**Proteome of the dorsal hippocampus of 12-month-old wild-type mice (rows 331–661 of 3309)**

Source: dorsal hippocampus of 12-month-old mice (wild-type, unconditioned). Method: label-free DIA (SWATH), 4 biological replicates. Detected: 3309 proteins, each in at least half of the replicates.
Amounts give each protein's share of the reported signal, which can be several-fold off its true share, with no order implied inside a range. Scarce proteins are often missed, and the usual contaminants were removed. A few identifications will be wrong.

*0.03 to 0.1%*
- Abcb6 (ATP-binding cassette sub-family B member 6)
- Acot1/Acot2 (Acyl-coenzyme A thioesterase 1)
- Acot13 (Acyl-coenzyme A thioesterase 13)
- Acsl6 (Long-chain-fatty-acid--CoA ligase 6)
- Actr3 (Actin-related protein 3)
- Add1 (Alpha-adducin)
- Add2 (Beta-adducin)
- Akr7a2 (Aflatoxin B1 aldehyde reductase member 2)
- Aldh5a1 (Succinate-semialdehyde dehydrogenase, mitochondrial)
- Ank2 (Ankyrin-2)
- Ap2s1 (AP-2 complex subunit sigma)
- Aprt (Adenine phosphoribosyltransferase)
- Arhgap1 (Rho GTPase-activating protein 1)
- Atl1 (Atlastin-1)
- Atp6v0a2/Atp6v0a1 (V-type proton ATPase 116 kDa subunit a 2)
- Atp6v1c1 (V-type proton ATPase subunit C 1)
- Atxn10 (Ataxin-10)
- Banf1 (Barrier-to-autointegration factor)
- Bdh1 (D-beta-hydroxybutyrate dehydrogenase, mitochondrial)
- Bin1 (Myc box-dependent-interacting protein 1)
- Cadm2 (Cell adhesion molecule 2)
- Calb1 (Calbindin)
- Calb2 (Calretinin)
- Cap2 (Adenylyl cyclase-associated protein 2)
- Capza2 (F-actin-capping protein subunit alpha-2)
- Cct4 (T-complex protein 1 subunit delta)
- Cct5 (T-complex protein 1 subunit epsilon)
- Cds2 (Phosphatidate cytidylyltransferase 2)
- Celf2 (CUGBP Elav-like family member 2)
- Cldn11 (Claudin-11)
- Cops4 (COP9 signalosome complex subunit 4)
- Cox4i1 (Cytochrome c oxidase subunit 4 isoform 1, mitochondrial)
- Cox5b (Cytochrome c oxidase subunit 5B, mitochondrial)
- Cplx2 (Complexin-2)
- Cryab (Alpha-crystallin B chain)
- Ctnna2 (Catenin alpha-2)
- Ctsb (Cathepsin B)
- Cttn (Src substrate cortactin)
- Cyfip2 (Cytoplasmic FMR1-interacting protein 2)
- Dbi (Acyl-CoA-binding protein)
- Dctn2 (Dynactin subunit 2)
- Ddx39b (Spliceosome RNA helicase Ddx39b)
- Decr1 (2,4-dienoyl-CoA reductase [(3E)-enoyl-CoA-producing], mitochondrial)
- Dnm3 (Dynamin-3)
- Dpy30 (Protein dpy-30 homolog)
- Dtd1 (D-aminoacyl-tRNA deacylase 1)
- Dync1li1 (Cytoplasmic dynein 1 light intermediate chain 1)
- Dynll1 (Dynein light chain 1, cytoplasmic)
- Efhd2 (EF hand domain containing 2)
- Eif1ax (Eukaryotic translation initiation factor 1A, X-chromosomal)
- Eif3a (Eukaryotic translation initiation factor 3 subunit A)
- Eif3e (Eukaryotic translation initiation factor 3 subunit E)
- Eif3j1/Eif3j2 (Eukaryotic translation initiation factor 3 subunit J-A)
- Eif4a1 (Eukaryotic initiation factor 4A-I)
- Enpp6 (Glycerophosphocholine cholinephosphodiesterase ENPP6)
- Epb41l2 (Band 4.1-like protein 2)
- Epn1 (Epsin-1)
- Epn2 (Epsin-2)
- Erp29 (Endoplasmic reticulum resident protein 29)
- Esd (S-formylglutathione hydrolase)
- Etfa (Electron transfer flavoprotein subunit alpha, mitochondrial)
- Fabp3 (Fatty acid-binding protein, heart)
- Fgf12 (Fibroblast growth factor 12)
- Fh (Fumarate hydratase, mitochondrial)
- Fscn1 (Fascin)
- Fth1 (Ferritin heavy chain)
- G6pdx (Glucose-6-phosphate 1-dehydrogenase X)
- Gad1 (Glutamate decarboxylase 1)
- Gars1 (Glycine--tRNA ligase)
- Gatd3 (Glutamine amidotransferase-like class 1 domain-containing protein 3, mitochondrial)
- Gda (Guanine deaminase)
- Gfap (Glial fibrillary acidic protein)
- Glrx3 (Glutaredoxin-3)
- Gltp (Glycolipid transfer protein)
- Glud1 (Glutamate dehydrogenase 1, mitochondrial)
- Gna11 (Guanine nucleotide-binding protein subunit alpha-11)
- Gnas (Guanine nucleotide-binding protein G(s) subunit alpha isoforms short)
- Gnb1 (Guanine nucleotide-binding protein G(I)/G(S)/G(T) subunit beta-1)
- Gpd1 (Glycerol-3-phosphate dehydrogenase [NAD(+)], cytoplasmic)
- Gpd1l (Glycerol-3-phosphate dehydrogenase 1-like protein)
- Gpm6a (Neuronal membrane glycoprotein M6-a)
- Grb2 (Growth factor receptor-bound protein 2)
- Gsta4 (Glutathione S-transferase A4)
- Gsto1 (Glutathione S-transferase omega-1)
- Gstz1 (Maleylacetoacetate isomerase)
- H1-0 (Histone H1.0)
- H2bc7/H2bc14/H2bc3/… (Histone H2B type 1-F/J/L)
- H3-5/H3c1/H3c2/… (Histone H3.3C)
- Hadha (Trifunctional enzyme subunit alpha, mitochondrial)
- Hdhd2 (Haloacid dehalogenase-like hydrolase domain-containing protein 2)
- Hibadh (3-hydroxyisobutyrate dehydrogenase, mitochondrial)
- Hnrnpa2b1 (Heterogeneous nuclear ribonucleoproteins A2/B1)
- Hsp90b1 (Endoplasmin)
- Hspa4 (Heat shock 70 kDa protein 4)
- Hspa9 (Stress-70 protein, mitochondrial)
- Icam5 (Intercellular adhesion molecule 5)
- Idh1 (Isocitrate dehydrogenase [NADP] cytoplasmic)
- Idh2 (Isocitrate dehydrogenase [NADP], mitochondrial)
- Ipo5 (Importin-5)
- Isyna1 (Inositol-3-phosphate synthase 1)
- Itpka (Inositol-trisphosphate 3-kinase A)
- Kras/Hras (GTPase KRas)
- Lgalsl (Galectin-related protein)
- Lrpap1 (Alpha-2-macroglobulin receptor-associated protein)
- Lsamp (Limbic system-associated membrane protein)
- Map1b (Microtubule-associated protein 1B)
- Mapk1 (Mitogen-activated protein kinase 1)
- Mapre2 (Microtubule-associated protein RP/EB family member 2)
- Mat2b (Methionine adenosyltransferase 2 subunit beta)
- Me3 (NADP-dependent malic enzyme, mitochondrial)
- Mgll (Monoglyceride lipase)
- Mpc2 (Mitochondrial pyruvate carrier 2)
- Mpi (Mannose-6-phosphate isomerase)
- Mthfd1 (C-1-tetrahydrofolate synthase, cytoplasmic)
- Nap1l4 (Nucleosome assembly protein 1-like 4)
- Napa (Alpha-soluble NSF attachment protein)
- Napb (Beta-soluble NSF attachment protein)
- Naxe (NAD(P)H-hydrate epimerase)
- Ncan (Neurocan core protein)
- Ndrg3 (Protein NDRG3)
- Ndufa12 (NADH dehydrogenase [ubiquinone] 1 alpha subcomplex subunit 12)
- Ndufa13 (NADH dehydrogenase [ubiquinone] 1 alpha subcomplex subunit 13)
- Ndufa5 (NADH dehydrogenase [ubiquinone] 1 alpha subcomplex subunit 5)
- Ndufa6 (NADH dehydrogenase [ubiquinone] 1 alpha subcomplex subunit 6)
- Ndufb9 (NADH dehydrogenase [ubiquinone] 1 beta subcomplex subunit 9)
- Ndufc2 (NADH dehydrogenase [ubiquinone] 1 subunit C2)
- Ndufs1 (NADH-ubiquinone oxidoreductase 75 kDa subunit, mitochondrial)
- Ndufv2 (NADH dehydrogenase [ubiquinone] flavoprotein 2, mitochondrial)
- Nefl (Neurofilament light polypeptide)
- Nefm (Neurofilament medium polypeptide)
- Nol3 (Nucleolar protein 3)
- Nptx1 (Neuronal pentraxin-1)
- Nt5dc3 (5'-nucleotidase domain-containing protein 3)
- Ntm (Neurotrimin)
- Oat (Ornithine aminotransferase, mitochondrial)
- Opa1 (Dynamin-like GTPase OPA1, mitochondrial)
- Opa3 (Optic atrophy 3 protein homolog)
- Osbpl1a (Oxysterol-binding protein-related protein 1)
- Osbpl2 (Oxysterol-binding protein-related protein 2)
- P4hb (Protein disulfide-isomerase)
- Pabpc1 (Polyadenylate-binding protein 1)
- Pacsin1 (Protein kinase C and casein kinase substrate in neurons protein 1)
- Pafah1b3 (Platelet-activating factor acetylhydrolase IB subunit alpha1)
- Park7 (Parkinson disease protein 7 homolog)
- Pcbp1 (Poly(rC)-binding protein 1)
- Pcbp2 (Poly(rC)-binding protein 2)
- Pcmt1 (Protein-L-isoaspartate(D-aspartate) O-methyltransferase)
- Pcsk1n (ProSAAS)
- Pdcd6 (Programmed cell death protein 6)
- Pdia3 (Protein disulfide-isomerase A3)
- Pfkp (ATP-dependent 6-phosphofructokinase, platelet type)
- Pgls (6-phosphogluconolactonase)
- Pgp (Glycerol-3-phosphate phosphatase)
- Phb2 (Prohibitin-2)
- Pitpnc1 (Cytoplasmic phosphatidylinositol transfer protein 1)
- Pla2g7 (Platelet-activating factor acetylhydrolase)
- Plcb1 (1-phosphatidylinositol 4,5-bisphosphate phosphodiesterase beta-1)
- Pllp (Plasmolipin)
- Ppa2 (Inorganic pyrophosphatase 2, mitochondrial)
- Ppib (Peptidyl-prolyl cis-trans isomerase B)
- Ppm1e (Protein phosphatase 1E)
- Ppme1 (Protein phosphatase methylesterase 1)
- Ppp1cb (Serine/threonine-protein phosphatase PP1-beta catalytic subunit)
- Ppt1 (Palmitoyl-protein thioesterase 1)
- Prkcg (Protein kinase C gamma type)
- Prps1 (Ribose-phosphate pyrophosphokinase 1)
- Psat1 (Phosphoserine aminotransferase)
- Psma1 (Proteasome subunit alpha type-1)
- Psma2 (Proteasome subunit alpha type-2)
- Psmb4 (Proteasome subunit beta type-4)
- Psmd7 (26S proteasome non-ATPase regulatory subunit 7)
- Ptgr2 (Prostaglandin reductase 2)
- Pvalb (Parvalbumin alpha)
- Rab3a (Ras-related protein Rab-3A)
- Rab6b (Ras-related protein Rab-6B)
- Rac1 (Ras-related C3 botulinum toxin substrate 1)
- Rars1 (Arginine--tRNA ligase, cytoplasmic)
- Rida (2-iminobutanoate/2-iminopropanoate deaminase)
- Rps13 (Small ribosomal subunit protein uS15)
- Rps15a (Small ribosomal subunit protein uS8)
- Rpsa (Small ribosomal subunit protein uS2)
- Rtn1 (Reticulon-1)
- Rwdd1 (RWD domain-containing protein 1)
- Sar1b (Small COPII coat GTPase SAR1B)
- Sars1 (Serine--tRNA ligase, cytoplasmic)
- Scn2b (Sodium channel regulatory subunit beta-2)
- Sdha (Succinate dehydrogenase [ubiquinone] flavoprotein subunit, mitochondrial)
- Sec22b (Vesicle-trafficking protein SEC22b)
- Septin4 (Septin-4)
- Septin5 (Septin-5)
- Sfxn1 (Sideroflexin-1)
- Skp1 (S-phase kinase-associated protein 1)
- Slc24a2 (Sodium/potassium/calcium exchanger 2)
- Slc25a22 (Mitochondrial glutamate carrier 1)
- Slc25a23 (Mitochondrial adenyl nucleotide antiporter SLC25A23)
- Slc25a27 (Mitochondrial uncoupling protein 4)
- Slc25a3 (Solute carrier family 25 member 3)
- Slc25a5 (ADP/ATP translocase 2)
- Slc2a1 (Solute carrier family 2, facilitated glucose transporter member 1)
- Slc32a1 (Vesicular inhibitory amino acid transporter)
- Slc4a10 (Sodium-driven chloride bicarbonate exchanger)
- Smdt1 (Essential MCU regulator, mitochondrial)
- Snrpb/Snrpn (Small nuclear ribonucleoprotein-associated protein B)
- Spr (Sepiapterin reductase)
- Srr (Serine racemase)
- Stmn1 (Stathmin)
- Stx16 (Syntaxin-16)
- Stxbp1 (Syntaxin-binding protein 1)
- Syngap1 (Ras/Rap GTPase-activating protein SynGAP)
- Tagln3 (Transgelin-3)
- Tardbp (TAR DNA-binding protein 43)
- Tnr (Tenascin-R)
- Tollip (Toll-interacting protein)
- Tomm70 (Mitochondrial import receptor subunit TOM70)
- Txn (Thioredoxin)
- Ube2l3 (Ubiquitin-conjugating enzyme E2 L3)
- Uqcrb (Cytochrome b-c1 complex subunit 7)
- Uqcrh (Cytochrome b-c1 complex subunit 6, mitochondrial)
- Urod (Uroporphyrinogen decarboxylase)
- Vac14 (Protein VAC14 homolog)
- Vapb (Vesicle-associated membrane protein-associated protein B)
- Vdac3 (Non-selective voltage-gated ion channel VDAC3)
- Vps37c (Vacuolar protein sorting-associated protein 37C)
- Wipf3 (WAS/WASL-interacting protein family member 3)
- Xpo1 (Exportin-1)
- Ywhah (14-3-3 protein eta)

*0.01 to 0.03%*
- Aars1 (Alanine--tRNA ligase, cytoplasmic)
- Acsf2 (Medium-chain acyl-CoA ligase ACSF2, mitochondrial)
- Actn2 (Alpha-actinin-2)
- Actn4 (Alpha-actinin-4)
- Actr10 (Actin-related protein 10)
- Adgrl1 (Adhesion G protein-coupled receptor L1)
- Aimp2 (Aminoacyl tRNA synthase complex-interacting multifunctional protein 2)
- Ak5 (Adenylate kinase isoenzyme 5)
- Akr1b1 (Aldo-keto reductase family 1 member B1)
- Aldh2 (Aldehyde dehydrogenase, mitochondrial)
- Anp32a (Acidic leucine-rich nuclear phosphoprotein 32 family member A)
- Anxa11 (Annexin A11)
- Ap1g1 (AP-1 complex subunit gamma-1)
- Asah1 (Acid ceramidase)
- Asrgl1 (Isoaspartyl peptidase/L-asparaginase)
- Atic (Bifunctional purine biosynthesis protein ATIC)
- Atoh7 (Transcription factor Atoh7)
- Atox1 (Copper transport protein ATOX1)
- Atp1a1 (Sodium/potassium-transporting ATPase subunit alpha-1)
- Atp2b1 (Plasma membrane calcium-transporting ATPase 1)
- Cab39 (Calcium-binding protein 39)
- Calr (Calreticulin)
- Camkk1 (Calcium/calmodulin-dependent protein kinase kinase 1)
- Cdk5 (Cyclin-dependent kinase 5)
- Cfl2 (Cofilin-2)
- Cops3 (COP9 signalosome complex subunit 3)
- Cpped1 (Serine/threonine-protein phosphatase CPPED1)
- Csnk2a1 (Casein kinase II subunit alpha)
- Cuta (Protein CutA)
- Cycs (Cytochrome c, somatic)
- Cyrib (CYFIP-related Rac1 interactor B)
- Dlat (Dihydrolipoyllysine-residue acetyltransferase component of pyruvate dehydrogenase complex, mitochondrial)
- Dnaja1 (DnaJ homolog subfamily A member 1)
- Dync1li2 (Cytoplasmic dynein 1 light intermediate chain 2)
- Dynlrb1 (Dynein light chain roadblock-type 1)
- Ehd3 (EH domain-containing protein 3)
- Eif4g2 (Eukaryotic translation initiation factor 4 gamma 2)
- Epb41l3 (Band 4.1-like protein 3)
- Etfb (Electron transfer flavoprotein subunit beta)
- Gdap1l1 (Ganglioside-induced differentiation-associated protein 1-like 1)
- Gng12 (Guanine nucleotide-binding protein G(I)/G(S)/G(O) subunit gamma-12)
- Gpx1 (Glutathione peroxidase 1)
- Hibch (3-hydroxyisobutyryl-CoA hydrolase, mitochondrial)
- Hsd17b10 (3-hydroxyacyl-CoA dehydrogenase type-2)
- Idh3g (Isocitrate dehydrogenase [NAD] subunit gamma 1, mitochondrial)
- Impact (Protein IMPACT)
- Ipo7 (Importin-7)
- Ksr1 (Kinase suppressor of Ras 1)
- Ktn1 (Kinectin)
- L1cam (Neural cell adhesion molecule L1)
- Lancl2 (LanC-like protein 2)
- Letm1 (Mitochondrial proton/calcium exchanger protein)
- Lypla2 (Acyl-protein thioesterase 2)
- Macroh2a1 (Core histone macro-H2A.1)
- Map2 (Microtubule-associated protein 2)
- Mapre1 (Microtubule-associated protein RP/EB family member 1)
- Me1 (NADP-dependent malic enzyme)
- Myl6b (Myosin light chain 6B)
- Ndel1 (Nuclear distribution protein nudE-like 1)
- Ndufb8 (NADH dehydrogenase [ubiquinone] 1 beta subcomplex subunit 8, mitochondrial)
- Ndufs2 (NADH dehydrogenase [ubiquinone] iron-sulfur protein 2, mitochondrial)
- Ndufs5 (NADH dehydrogenase [ubiquinone] iron-sulfur protein 5)
- Nipsnap2 (Glioblastoma amplified sequence)
- Nmral1 (NmrA-like family domain-containing protein 1)
- Ntrk2 (BDNF/NT-3 growth factors receptor)
- Ogdhl (2-oxoglutarate dehydrogenase-like, mitochondrial)
- Oxct1 (Succinyl-CoA:3-ketoacid coenzyme A transferase 1, mitochondrial)
- Pacs1 (Phosphofurin acidic cluster sorting protein 1)
- Pc (Pyruvate carboxylase, mitochondrial)
- Pdcd10 (Programmed cell death protein 10)
- Pitpna (Phosphatidylinositol transfer protein alpha isoform)
- Plxna4 (Plexin-A4)
- Pnp (Purine nucleoside phosphorylase)
- Ppp1r7 (Protein phosphatase 1 regulatory subunit 7)
- Prkar2a (cAMP-dependent protein kinase type II-alpha regulatory subunit)
- Prnp (Major prion protein)
- Psmd11 (26S proteasome non-ATPase regulatory subunit 11)
- Psmd13 (26S proteasome non-ATPase regulatory subunit 13)
- Qdpr (Dihydropteridine reductase)
- Qki (KH domain-containing RNA-binding protein QKI)
- Rpl22l1 (Ribosomal protein eL22-like 1)
- Rps18 (Small ribosomal subunit protein uS13)
- Rps3a (Small ribosomal subunit protein eS1)
- RTRAF (RNA transcription, translation and transport factor protein)
- S100a1 (Protein S100-A1)
- Scrn1 (Secernin-1)
- Serpinb1a (Leukocyte elastase inhibitor A)
- Sfxn5 (Sideroflexin-5)
- Sik3 (Serine/threonine-protein kinase SIK3)
- Slc23a2 (Solute carrier family 23 member 2)
- Slc25a25 (Mitochondrial adenyl nucleotide antiporter SLC25A25)
- Slc8a2 (Sodium/calcium exchanger 2)
- Snap47 (Synaptosomal-associated protein 47)
- Syt2 (Synaptotagmin)
- Tcp1 (T-complex protein 1 subunit alpha)
- Timm50 (Mitochondrial import inner membrane translocase subunit TIM50)
- Tpp1 (Tripeptidyl-peptidase 1)
- Tspan2 (Tetraspanin-2)
- Ttr (Transthyretin)
- Tubal3 (Tubulin alpha chain-like 3)
- Ubqln2 (Ubiquilin-2)
- Vcan (Versican core protein)
- Vdac2 (Non-selective voltage-gated ion channel VDAC2)
- Vps25 (Vacuolar protein-sorting-associated protein 25)
- Vps29 (Vacuolar protein sorting-associated protein 29)